== 5570810 Acyl-coenzyme A oxidase in Aedes aegypti [Q16YD0] ==

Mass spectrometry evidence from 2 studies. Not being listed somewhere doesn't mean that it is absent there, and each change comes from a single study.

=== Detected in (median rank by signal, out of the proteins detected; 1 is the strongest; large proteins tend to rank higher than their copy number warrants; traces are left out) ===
* testis (Aedes aegypti with Wolbachia pipientis) | rank 890 of 2400 (1 study)
* larva | rank 580 of 860 (1 study)

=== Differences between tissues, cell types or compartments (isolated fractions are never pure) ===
* early embryo vs testis — Aedes aegypti — quantified only in testis (n=3)